**I79_013589, G2/mitotic-specific cyclin-B1 in Cricetulus griseus [G3HRW5]**

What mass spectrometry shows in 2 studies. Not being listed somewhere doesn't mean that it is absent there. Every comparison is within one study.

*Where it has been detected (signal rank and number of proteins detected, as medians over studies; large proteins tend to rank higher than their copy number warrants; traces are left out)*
- CHO-K1GS cells; no. 1600 of 4700 (1 study)
- CHO-K1 cells; no. 2900 of 5000 (2 studies, 2800 to 3000)

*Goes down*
- stationary phase (168 h) vs exponential growth phase (96 h) — non-antibody-producing CHO-K1GS cells grown in shake-flask culture — 3.7-fold (n=4)